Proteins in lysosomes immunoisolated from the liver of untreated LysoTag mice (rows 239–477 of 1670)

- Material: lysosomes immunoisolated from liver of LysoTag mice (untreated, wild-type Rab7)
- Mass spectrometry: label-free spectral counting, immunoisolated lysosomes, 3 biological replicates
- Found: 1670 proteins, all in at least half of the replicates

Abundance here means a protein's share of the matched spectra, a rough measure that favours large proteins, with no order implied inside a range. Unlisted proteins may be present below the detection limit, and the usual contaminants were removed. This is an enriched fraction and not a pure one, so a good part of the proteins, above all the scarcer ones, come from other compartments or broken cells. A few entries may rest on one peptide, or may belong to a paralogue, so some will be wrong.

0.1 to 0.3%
- Abcc2 (ATP-binding cassette sub-family C member 2): annotated in: apical cell membrane
- Aco2 (Aconitate hydratase, mitochondrial): annotated in: mitochondrion
- Acp5 (Tartrate-resistant acid phosphatase type 5): annotated in: lysosome
- Adh1 (Alcohol dehydrogenase 1): annotated in: cytoplasm
- Aldh3a2 (Aldehyde dehydrogenase family 3 member A2): annotated in: membrane and microsome membrane
- Ces1 (Liver carboxylesterase 1): annotated in: endoplasmic reticulum and cytoplasm
- Ces1c (Carboxylesterase 1C): annotated in: endoplasmic reticulum
- Clcn7 (H(+)/Cl(-) exchange transporter 7): annotated in: lysosome
- Clec4f (C-type lectin domain family 4 member F): annotated in: membrane
- Cyp2c50 (Cytochrome P450 2C50): annotated in: endoplasmic reticulum and microsome membrane
- Cyp2c70 (Cytochrome P450 2C70): annotated in: endoplasmic reticulum and microsome membrane
- Dnaja2 (DnaJ homolog subfamily A member 2): annotated in: membrane
- Fmo1 (Flavin-containing monooxygenase 1): annotated in: endoplasmic reticulum
- Gdi2 (Rab GDP dissociation inhibitor beta): annotated in: cytoplasm and membrane
- Golga5 (Golgin subfamily A member 5): annotated in: Golgi
- Gstk1 (Glutathione S-transferase kappa 1): annotated in: mitochondrion
- Hspa9 (Stress-70 protein, mitochondrial): annotated in: mitochondrion and nucleus
- Ldlr (Low-density lipoprotein receptor): annotated in: cell membrane and membrane
- Lman2 (Vesicular integral-membrane protein VIP36): annotated in: Golgi
- Npc2 (NPC intracellular cholesterol transporter 2): annotated in: secreted and endoplasmic reticulum
- Oat (Ornithine aminotransferase, mitochondrial): annotated in: mitochondrion
- Pla2g15 (Lysosomal phospholipase A and acyltransferase): annotated in: secreted and lysosome
- Pld4 (5'-3' exonuclease PLD4): annotated in: endoplasmic reticulum and Golgi
- Prdx1 (Peroxiredoxin-1): annotated in: cytoplasm
- Rab2a (Ras-related protein Rab-2A): annotated in: endoplasmic reticulum and melanosome
- Sgsh (Heparan N-sulfatase)
- Slc25a13 (Electrogenic aspartate/glutamate antiporter SLC25A13, mitochondrial): annotated in: mitochondrion
- Smpd1 (Sphingomyelin phosphodiesterase): annotated in: lysosome and lipid droplet
- Tcirg1 (V-type proton ATPase subunit a)
- Tmed10 (Transmembrane emp24 domain-containing protein 10): annotated in: endoplasmic reticulum and Golgi
- Tmem30a (Cell cycle control protein 50A): annotated in: membrane and cell membrane
- Vps18 (Vacuolar protein sorting-associated protein 18 homolog): annotated in: late endosome membrane and lysosome

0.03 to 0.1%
- Abcc3 (ATP-binding cassette sub-family C member 3): annotated in: basolateral cell membrane and basal cell membrane
- Acads (Short-chain specific acyl-CoA dehydrogenase, mitochondrial): annotated in: mitochondrion
- Acadvl (Very long-chain specific acyl-CoA dehydrogenase, mitochondrial): annotated in: mitochondrion
- Acat1 (Acetyl-CoA acetyltransferase, mitochondrial): annotated in: mitochondrion
- Acbd3 (Golgi resident protein GCP60): annotated in: Golgi and mitochondrion
- Aco1 (Cytoplasmic aconitate hydratase): annotated in: cytoplasm and cytosol
- Acp2 (Lysosomal acid phosphatase): annotated in: lysosome
- Acsf2 (Medium-chain acyl-CoA ligase ACSF2, mitochondrial): annotated in: mitochondrion
- Acsm1 (Acyl-coenzyme A synthetase ACSM1, mitochondrial): annotated in: mitochondrion
- Actn4 (Alpha-actinin-4): annotated in: nucleus and cytoplasm
- Agxt (Alanine--glyoxylate aminotransferase): annotated in: peroxisome and mitochondrion
- Akr1c6 (Estradiol 17 beta-dehydrogenase 5)
- Aldh6a1 (Methylmalonate-semialdehyde/malonate-semialdehyde dehydrogenase [acylating], mitochondrial): annotated in: mitochondrion
- Aldh7a1 (Alpha-aminoadipic semialdehyde dehydrogenase): annotated in: cytoplasm and cytosol
- Aldh8a1 (2-aminomuconic semialdehyde dehydrogenase): annotated in: cytoplasm
- Aldh9a1 (4-trimethylaminobutyraldehyde dehydrogenase): annotated in: cytoplasm and cytosol
- Amacr (Alpha-methylacyl-CoA racemase): annotated in: peroxisome and mitochondrion
- Ambp (Protein AMBP): annotated in: secreted and endoplasmic reticulum
- Ap1g1 (AP-1 complex subunit gamma-1): annotated in: Golgi and cytoplasmic vesicle
- Ap1m1 (AP-1 complex subunit mu-1): annotated in: Golgi and cytoplasmic vesicle
- Ap2a1 (AP-2 complex subunit alpha-1): annotated in: cell membrane and membrane
- Ap2m1 (AP-2 complex subunit mu): annotated in: cell membrane and membrane
- Apoa4 (Apolipoprotein A-IV): annotated in: secreted
- Apoa5 (Apolipoprotein A-V): annotated in: secreted and early endosome
- Apoh (Beta-2-glycoprotein 1): annotated in: secreted
- Arf3 (ADP-ribosylation factor 3): annotated in: Golgi and cytoplasm
- Arsa (Arylsulfatase A): annotated in: endoplasmic reticulum and lysosome
- Arsb (Arylsulfatase B): annotated in: lysosome and cell surface
- Asah2 (Neutral ceramidase): annotated in: cell membrane and membrane raft
- Asgr2 (Asialoglycoprotein receptor 2): annotated in: membrane
- Atp2a2 (Sarcoplasmic/endoplasmic reticulum calcium ATPase 2): annotated in: endoplasmic reticulum and sarcoplasmic reticulum membrane
- Atp5pd (ATP synthase peripheral stalk subunit d, mitochondrial): annotated in: mitochondrion
- Atp6v0a1 (V-type proton ATPase 116 kDa subunit a 1): annotated in: cytoplasmic vesicle and clathrin-coated vesicle membrane
- Atp6v0d1 (V-type proton ATPase subunit d 1): annotated in: membrane and lysosome
- Atp9a (Probable phospholipid-transporting ATPase IIA): annotated in: early endosome membrane and recycling endosome membrane
- Atp9b (Probable phospholipid-transporting ATPase IIB): annotated in: Golgi
- B4galnt1 (Beta-1,4 N-acetylgalactosaminyltransferase 1): annotated in: Golgi
- Baat (Bile acid-CoA:amino acid N-acyltransferase): annotated in: cytoplasm and cytosol
- Bdh1 (D-beta-hydroxybutyrate dehydrogenase, mitochondrial): annotated in: mitochondrion
- Borcs6 (BLOC-1-related complex subunit 6): annotated in: lysosome
- C1s1 (Complement C1s-1 subcomponent): annotated in: secreted and cell surface
- Canx (Calnexin): annotated in: endoplasmic reticulum and mitochondrion
- Cap1 (Adenylyl cyclase-associated protein 1): annotated in: cell membrane
- Cd1d1 (Antigen-presenting glycoprotein CD1d1): annotated in: cell membrane and endosome membrane
- Cdc42 (Cell division control protein 42 homolog): annotated in: cell membrane and midbody
- Ces2e (Pyrethroid hydrolase Ces2e): annotated in: microsome
- Ces3b (Carboxylesterase 3B): annotated in: endoplasmic reticulum
- Chil3 (Chitinase-like protein 3): annotated in: secreted and rough endoplasmic reticulum lumen
- Cln5 (Bis(monoacylglycero)phosphate synthase CLN5): annotated in: lysosome and membrane
- Clu (Clusterin): annotated in: secreted and nucleus
- Col1a1 (Collagen alpha-1(I) chain): annotated in: secreted and extracellular space
- Col1a2 (Collagen alpha-2(I) chain): annotated in: secreted and extracellular space
- Comt (Catechol O-methyltransferase): annotated in: cytoplasm and cell membrane
- Cpd (Carboxypeptidase D): annotated in: cell membrane
- Cpt2 (Carnitine O-palmitoyltransferase 2, mitochondrial): annotated in: mitochondrion
- Ctbs (Di-N-acetylchitobiase): annotated in: lysosome
- Cth (Cystathionine gamma-lyase): annotated in: cytoplasm
- Ctnna1 (Catenin alpha-1): annotated in: cytoplasm and cytoskeleton
- Ctss (Cathepsin S): annotated in: lysosome and secreted
- Cyb5a (Cytochrome b5): annotated in: endoplasmic reticulum and microsome membrane
- Cyp2c23 (Cytochrome P450 2C44): annotated in: endoplasmic reticulum and microsome membrane
- Cyp2c54 (Cytochrome P450 2C54): annotated in: endoplasmic reticulum and microsome membrane
- Cyp2c68 (Cytochrome P450, family 2, subfamily c, polypeptide 68)
- Cyp2d9 (Cytochrome P450 2D9): annotated in: endoplasmic reticulum and microsome membrane
- Cyp3a13 (Cytochrome P450 3A13): annotated in: endoplasmic reticulum and microsome membrane
- Cyp4a10 (Cytochrome P450 4A10): annotated in: endoplasmic reticulum and microsome membrane
- Cyp4a14 (Cytochrome P450 4A14): annotated in: endoplasmic reticulum and microsome membrane
- Decr1 (2,4-dienoyl-CoA reductase [(3E)-enoyl-CoA-producing], mitochondrial): annotated in: mitochondrion
- Dhrs4 (Dehydrogenase/reductase SDR family member 4): annotated in: peroxisome
- Ech1 (Delta(3,5)-Delta(2,4)-dienoyl-CoA isomerase, mitochondrial): annotated in: mitochondrion and peroxisome
- Eci2 (Enoyl-CoA delta isomerase 2): annotated in: mitochondrion and peroxisome
- Erp44 (Endoplasmic reticulum resident protein 44): annotated in: endoplasmic reticulum
- Etfa (Electron transfer flavoprotein subunit alpha, mitochondrial): annotated in: mitochondrion
- Etfb (Electron transfer flavoprotein subunit beta): annotated in: mitochondrion
- Etfdh (Electron transfer flavoprotein-ubiquinone oxidoreductase, mitochondrial): annotated in: mitochondrion
- Fah (Fumarylacetoacetase)
- Fam3c (Protein FAM3C): annotated in: secreted and cytoplasmic vesicle
- Ftcd (Formimidoyltransferase-cyclodeaminase): annotated in: cytoplasm and cytoskeleton
- Fth1 (Ferritin heavy chain): annotated in: cytoplasm and cytoplasmic vesicle
- Galnt2 (Polypeptide N-acetylgalactosaminyltransferase 2): annotated in: Golgi and secreted
- Ganab (Neutral alpha-glucosidase AB): annotated in: endoplasmic reticulum and Golgi
- Gm2a (Ganglioside GM2 activator): annotated in: lysosome
- Gnb1 (Guanine nucleotide-binding protein G(I)/G(S)/G(T) subunit beta-1)
- Gnmt (Glycine N-methyltransferase): annotated in: cytoplasm
- Golim4 (Golgi integral membrane protein 4): annotated in: Golgi and endosome membrane
- Got1 (Aspartate aminotransferase, cytoplasmic): annotated in: cytoplasm
- Got2 (Aspartate aminotransferase, mitochondrial): annotated in: mitochondrion and cell membrane
- Gpd1 (Glycerol-3-phosphate dehydrogenase [NAD(+)], cytoplasmic): annotated in: cytoplasm
- Gstp1 (Glutathione S-transferase P 1): annotated in: cytoplasm and mitochondrion
- Gstz1 (Maleylacetoacetate isomerase): annotated in: cytoplasm
- H2-K1 (H-2 class I histocompatibility antigen, K-B alpha chain): annotated in: membrane
- H2-Q10 (H-2 class I histocompatibility antigen, Q10 alpha chain): annotated in: membrane
- H6pd (GDH/6PGL endoplasmic bifunctional protein): annotated in: endoplasmic reticulum
- Hadh (Hydroxyacyl-coenzyme A dehydrogenase, mitochondrial): annotated in: mitochondrion and nucleus
- Hao1 (2-Hydroxyacid oxidase 1): annotated in: peroxisome
- Hgd (Homogentisate 1,2-dioxygenase)
- Hmgcl (Hydroxymethylglutaryl-CoA lyase, mitochondrial): annotated in: mitochondrion and peroxisome
- Hp (Haptoglobin): annotated in: secreted
- Hrg (Histidine-rich glycoprotein): annotated in: secreted
- Hsd11b1 (11-beta-hydroxysteroid dehydrogenase 1): annotated in: endoplasmic reticulum
- Hsd17b13 (17-beta-hydroxysteroid dehydrogenase 13): annotated in: lipid droplet and endoplasmic reticulum
- Hsp90aa1 (Heat shock protein HSP 90-alpha): annotated in: nucleus and cytoplasm
- Idh2 (Isocitrate dehydrogenase [NADP], mitochondrial): annotated in: mitochondrion
- Ifi30 (Gamma-interferon-inducible lysosomal thiol reductase): annotated in: secreted and lysosome
- Igkc (Immunoglobulin kappa constant)
- Inmt (Indolethylamine N-methyltransferase): annotated in: cytoplasm
- Itgb1 (Integrin beta-1): annotated in: cell membrane and cell projection
- Itgb2 (Integrin beta-2): annotated in: cell membrane and membrane raft
- Itm2b (Integral membrane protein 2B): annotated in: Golgi and cell membrane
- Lamp1 (Lysosome-associated membrane glycoprotein 1): annotated in: lysosome and endosome membrane
- Lamtor2 (Ragulator complex protein LAMTOR2): annotated in: late endosome membrane and lysosome
- Lap3 (Cytosol aminopeptidase): annotated in: cytoplasm
- Lcp1 (Plastin-2): annotated in: cytoplasm and cytoskeleton
- Ldha (L-lactate dehydrogenase A chain): annotated in: cytoplasm
- Lonp2 (Lon protease homolog 2, peroxisomal): annotated in: peroxisome
- M6pr (Cation-dependent mannose-6-phosphate receptor): annotated in: lysosome
- Mdh1 (Malate dehydrogenase, cytoplasmic): annotated in: cytoplasm and cytosol
- Mgat1 (Alpha-1,3-mannosyl-glycoprotein 2-beta-N-acetylglucosaminyltransferase): annotated in: Golgi and cytoplasm
- Mtarc2 (Mitochondrial amidoxime reducing component 2): annotated in: mitochondrion and peroxisome
- Mup17 (Major urinary protein 17): annotated in: secreted
- Mup3 (Major urinary protein 3): annotated in: secreted
- Mvp (Major vault protein): annotated in: cytoplasm and nucleus
- Neu1 (Sialidase-1): annotated in: lysosome and cell membrane
- Nudt7 (Peroxisomal coenzyme A diphosphatase NUDT7): annotated in: peroxisome
- Otc (Ornithine transcarbamylase, mitochondrial): annotated in: mitochondrion
- P2rx4 (P2X purinoceptor 4): annotated in: cell membrane and lysosome
- Pah (Phenylalanine-4-hydroxylase)
- Pbld1 (Phenazine biosynthesis-like domain-containing protein 1)
- Pdxdc1 (Pyridoxal-dependent decarboxylase domain-containing protein 1)
- Pfn1 (Profilin-1): annotated in: cytoplasm and cytoskeleton
- Pgk1 (Phosphoglycerate kinase 1): annotated in: cytoplasm and cytosol
- Pgm1 (Phosphoglucomutase-1): annotated in: cytoplasm
- Pgrmc1 (Membrane-associated progesterone receptor component 1): annotated in: microsome membrane and endoplasmic reticulum
- Phb1 (Prohibitin 1): annotated in: mitochondrion and nucleus
- Phyh (Phytanoyl-CoA dioxygenase, peroxisomal): annotated in: peroxisome
- Pigr (Polymeric immunoglobulin receptor): annotated in: cell membrane and secreted
- Pip4p2 (Type 2 phosphatidylinositol 4,5-bisphosphate 4-phosphatase): annotated in: late endosome membrane and lysosome
- Pipox (Peroxisomal sarcosine oxidase): annotated in: peroxisome
- Pklr (Pyruvate kinase PKLR)
- Pkm (Pyruvate kinase PKM): annotated in: cytoplasm and nucleus
- Pld3 (5'-3' exonuclease PLD3): annotated in: endoplasmic reticulum and lysosome
- Plxnb2 (Plexin-B2): annotated in: cell membrane
- Pm20d1 (N-fatty-acyl-amino acid synthase/hydrolase PM20D1): annotated in: secreted
- Ppia (Peptidyl-prolyl cis-trans isomerase A): annotated in: cytoplasm and secreted
- Ppib (Peptidyl-prolyl cis-trans isomerase B): annotated in: endoplasmic reticulum and melanosome
- Ppt1 (Palmitoyl-protein thioesterase 1): annotated in: lysosome and secreted
- Prdx5 (Peroxiredoxin-5, mitochondrial): annotated in: mitochondrion and cytoplasm
- Prdx6 (Peroxiredoxin-6): annotated in: cytoplasm and lysosome
- Rab11b (Ras-related protein Rab-11B): annotated in: recycling endosome membrane and cytoplasmic vesicle
- Rab5c (Ras-related protein Rab-5C): annotated in: cell membrane and early endosome membrane
- Rab6a (Ras-related protein Rab-6A): annotated in: Golgi and cytoplasmic vesicle
- Rab9a (Ras-related protein Rab-9A): annotated in: cell membrane and endoplasmic reticulum
- Rap1b (Ras-related protein Rap-1b): annotated in: cell membrane and cytoplasm
- Rdh14 (Retinol dehydrogenase 14)
- Rhoa (Transforming protein RhoA): annotated in: cell membrane and cytoplasm
- Rida (2-iminobutanoate/2-iminopropanoate deaminase): annotated in: cytoplasm and nucleus
- Rpl6 (Large ribosomal subunit protein eL6): annotated in: cytoplasm and cytosol
- Rpn1 (Dolichyl-diphosphooligosaccharide--protein glycosyltransferase subunit 1): annotated in: endoplasmic reticulum
- Rrbp1 (Ribosome-binding protein 1): annotated in: endoplasmic reticulum
- Rufy1 (RUN and FYVE domain-containing protein 1): annotated in: early endosome membrane
- Sacm1l (Phosphatidylinositol-3-phosphatase SAC1): annotated in: endoplasmic reticulum and Golgi
- Scamp3 (Secretory carrier-associated membrane protein 3): annotated in: membrane
- Sdha (Succinate dehydrogenase [ubiquinone] flavoprotein subunit, mitochondrial): annotated in: mitochondrion
- Sec14l2 (SEC14-like protein 2): annotated in: cytoplasm and nucleus
- Sec22b (Vesicle-trafficking protein SEC22b): annotated in: endoplasmic reticulum and Golgi
- Sec23a (Protein transport protein Sec23A): annotated in: cytoplasmic vesicle and copii-coated vesicle membrane
- Sec24a (Protein transport protein Sec24A): annotated in: cytoplasmic vesicle and copii-coated vesicle membrane
- Serpina1b (Alpha-1-antitrypsin 1-2): annotated in: secreted
- Serpina1d (Alpha-1-antitrypsin 1-4): annotated in: secreted
- Serpinf1 (Pigment epithelium-derived factor): annotated in: secreted and melanosome
- Serping1 (Plasma protease C1 inhibitor): annotated in: secreted
- Slc38a4 (Sodium-coupled neutral amino acid transporter 4): annotated in: cell membrane and cell projection
- Snx2 (Sorting nexin-2): annotated in: early endosome membrane and cell projection
- Sod1 (Superoxide dismutase [Cu-Zn]): annotated in: cytoplasm and nucleus
- Sparc (SPARC): annotated in: secreted and extracellular space
- Stx12 (Syntaxin-12): annotated in: endosome membrane and Golgi
- Stx7 (Syntaxin-7): annotated in: early endosome membrane
- Suclg2 (Succinate--CoA ligase [GDP-forming] subunit beta, mitochondrial): annotated in: mitochondrion
- Tfrc (Transferrin receptor protein 1): annotated in: cell membrane and melanosome
- Tkfc (Triokinase/FMN cyclase)
- Tkt (Transketolase)
- Tlr3 (Toll-like receptor 3): annotated in: endoplasmic reticulum and endosome membrane
- Tm9sf3 (Transmembrane 9 superfamily member 3): annotated in: membrane
- Tmed2 (Transmembrane emp24 domain-containing protein 2): annotated in: cytoplasmic vesicle membrane and cytoplasmic vesicle
- Tmed4 (Transmembrane emp24 domain-containing protein 4): annotated in: endoplasmic reticulum
- Tmed9 (Transmembrane emp24 domain-containing protein 9): annotated in: endoplasmic reticulum and Golgi
- Tmem106b (Transmembrane protein 106B): annotated in: late endosome membrane and lysosome
- Tst (Thiosulfate sulfurtransferase): annotated in: mitochondrion
- Ttr (Transthyretin): annotated in: secreted
- Tubb5 (Tubulin beta-5 chain): annotated in: cytoplasm and cytoskeleton
- Ugp2 (UTP--glucose-1-phosphate uridylyltransferase): annotated in: cytoplasm
- Ugt2a3 (UDP-glucuronosyltransferase 2A3): annotated in: membrane
- Ugt2b1 (UDP-glucuronosyltransferase)
- Ugt2b34 (UDP-glucuronosyltransferase)
- Ugt2b36 (UDP-glucuronosyltransferase)
- Uqcrc1 (Cytochrome b-c1 complex subunit 1, mitochondrial): annotated in: mitochondrion
- Uroc1 (Urocanate hydratase)
- Vac14 (Protein VAC14 homolog): annotated in: endosome membrane and microsome membrane
- Vamp7 (Vesicle-associated membrane protein 7): annotated in: cytoplasmic vesicle and secretory vesicle membrane
- Vdac1 (Non-selective voltage-gated ion channel VDAC1): annotated in: mitochondrion and cell membrane
- Vdac2 (Non-selective voltage-gated ion channel VDAC2): annotated in: mitochondrion and membrane
- Vps33a (Vacuolar protein sorting-associated protein 33A): annotated in: cytoplasmic vesicle and late endosome membrane
- Vps35 (Vacuolar protein sorting-associated protein 35): annotated in: cytoplasm and membrane
- Vps39 (Vam6/Vps39-like protein): annotated in: cytoplasm and lysosome
- Vps41 (Vacuolar protein sorting-associated protein 41 homolog): annotated in: endosome membrane and late endosome membrane
- Vps45 (Vacuolar protein sorting-associated protein 45): annotated in: Golgi and endosome membrane
- Vtn (Vitronectin): annotated in: secreted and extracellular space